**SLC22A25, Solute carrier family 22 member 25 in Homo sapiens**

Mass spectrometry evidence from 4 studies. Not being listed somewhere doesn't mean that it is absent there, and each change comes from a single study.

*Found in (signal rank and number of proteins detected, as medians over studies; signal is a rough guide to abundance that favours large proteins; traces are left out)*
skeletal muscle fibers; rank 260 of 1800 (3 studies, 110 to 580)

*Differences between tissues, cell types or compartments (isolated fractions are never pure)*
Homo sapiens skeletal muscle; type II vs type I fibers, before training: quantified only in Men type II pre (n=12)
Homo sapiens skeletal muscle; type II vs type I fibers, before training: quantified only in Women type II pre (n=12)